# Danio rerio nupr1b – Nuclear protein 1b

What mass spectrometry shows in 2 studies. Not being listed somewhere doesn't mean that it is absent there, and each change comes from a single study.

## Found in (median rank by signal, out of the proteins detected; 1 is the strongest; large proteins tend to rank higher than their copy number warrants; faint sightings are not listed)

- liver — rank 490 of 5200 (1 study)

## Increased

- day 14 (stationary phase) vs day 8 (exponential phase) [zebrafish PAC2 embryonic cell line cultured cells]: 4.1× (n=4)
- day 28 (late stationary phase) vs day 4 (early exponential phase) [zebrafish PAC2 embryonic cell line cultured cells]: 4× (n=3)
- day 18 (early stationary phase) vs day 7 (mid-exponential phase) [zebrafish PAC2 embryonic cell line cultured cells]: 2.1× (n=3)